Oryza sativa Co-chaperone protein p23 (Os03g0381300)

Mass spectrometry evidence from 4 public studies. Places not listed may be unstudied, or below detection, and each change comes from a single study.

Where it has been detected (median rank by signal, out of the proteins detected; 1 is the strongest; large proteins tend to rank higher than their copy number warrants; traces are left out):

seedling — no. 660 of 4200 (1 study)
cultured cells — no. 640 of 1900 (1 study)
seed — no. 1200 of 6000 (1 study)
leaf — no. 3200 of 7700 (2 studies, 2700 to 3600)

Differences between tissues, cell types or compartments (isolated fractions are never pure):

Oryza sativa | seed vs leaf | 4.3× higher (n=3)